## Polar metabolites of colonic mucosa from naive germ-free C57BL/6 mice

Germ-free mice have no gut microbes, so dietary carbohydrates that bacteria would normally ferment remain in the colon. Colonic mucosa from unstressed adult male germ-free C57BL/6 mice kept in flexible-film isolators was scraped, extracted with methanol and analysed by HILIC with negative-ion mass spectrometry.

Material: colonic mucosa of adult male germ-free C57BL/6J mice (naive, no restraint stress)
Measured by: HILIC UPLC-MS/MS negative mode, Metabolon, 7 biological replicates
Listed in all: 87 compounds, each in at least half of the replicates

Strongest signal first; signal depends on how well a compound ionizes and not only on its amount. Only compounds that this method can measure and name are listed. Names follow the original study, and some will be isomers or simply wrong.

rank	name	seen_in
1	Lactic acid	7/7
2	myo-Inositol	7/7
3	Threonic acid	7/7
4	Gluconic acid	7/7
5	Uracil	7/7
6	Glyceric acid	7/7
7	Galactonic acid	7/7
8	Fumaric acid	7/7
9	Glucose	7/7
10	Mannitol or Sorbitol	7/7
11	Gulonic acid (tentative)	7/7
12	Arabonic acid or Xylonic acid	7/7
13	Mannonic acid (tentative)	7/7
14	Ribulonic acid or Xylulonic acid or Lyxonic acid (tentative)	7/7
15	Erythronic acid (tentative)	7/7
16	N-Acetylalanine	7/7
17	Allantoin	7/7
18	Glucuronic acid	7/7
19	Quinic acid	7/7
20	Ribonic acid	7/7
21	Fructose	7/7
22	Orotic acid	7/7
23	Glucose 6-phosphate	7/7
24	Sedoheptulose	7/7
25	N-Acetylneuraminic acid	7/7
26	Glucosamine 6-phosphate	7/7
27	Succinic acid	7/7
28	Ribose	7/7
29	2-Oxoglutaric acid	7/7
30	Mannose	7/7
31	Sucrose	7/7
32	Inositol 1-phosphate	7/7
33	Arabitol or Xylitol	7/7
34	Pentonic acid (tentative)	7/7
35	Galactosylglycerol	7/7
36	Galactitol	7/7
37	Acetylphosphate	7/7
38	Mannose 6-phosphate	7/7
39	2-O-Methylascorbic acid	7/7
40	Orotidine	7/7
41	2,4-Dihydroxybutyric acid	7/7
42	3,4-Dihydroxybutyric acid	7/7
43	3-Hydroxybutyric acid	7/7
44	Ascorbic acid 3-sulfate (tentative)	7/7
45	N2-Acetyllysine	7/7
46	Methylmalonic acid	7/7
47	Galactose 6-phosphate	7/7
48	Citraconic acid or Glutaconic acid	7/7
49	Maleic acid	7/7
50	Ribulose or Xylulose	7/7
51	3-Hydroxyisobutyric acid	7/7
52	2,3-Dihydroxybutyric acid	7/7
53	N-Acetylglucosamine 6-phosphate	7/7
54	Arabinose	7/7
55	N6-Acetyllysine	7/7
56	Galactose 1-phosphate	7/7
57	2-Hydroxybutyric acid or 2-Hydroxyisobutyric acid	7/7
58	chiro-Inositol	7/7
59	Caffeic acid sulfate	7/7
60	2-Hydroxyisovaleric acid	7/7
61	N-Acetylglucosamine 1-phosphate	7/7
62	Glutaric acid	7/7
63	Methylsuccinic acid	7/7
64	3-Hydroxyisovaleric acid	7/7
65	CMP-N-acetylneuraminic acid	7/7
66	CDP-ethanolamine	7/7
67	UDP-glucose	7/7
68	Homoserine	5/7
69	trans-4-Hydroxycrotonic acid	6/7
70	alpha-Ketoglutaramate (tentative)	7/7
71	3-Methyl-2-oxobutanoic acid	7/7
72	Ribitol	7/7
73	Pyruvic acid	7/7
74	Cysteic acid	7/7
75	S-Sulfocysteine	5/7
76	CDP-choline	7/7
77	3-Hydroxyadipic acid (tentative)	7/7
78	Mevalonic acid	7/7
79	Ethylmalonic acid	5/7
80	Tricarballylic acid	7/7
81	N-Glycolylneuraminic acid	6/7
82	Salicylic acid	7/7
83	PG 18:0/18:1	7/7
84	Erythritol	7/7
85	Dihydroorotic acid	7/7
86	UDP-galactose	7/7
87	Xylose	4/7

Besides lactate, myo-inositol and threonate, the list holds many sugar acids and polyols, including gluconate, galactonate, mannonate, arabonate/xylonate and mannitol/sorbitol. Many of these can come from the diet and are normally fermented by gut bacteria, though some are also made by the host.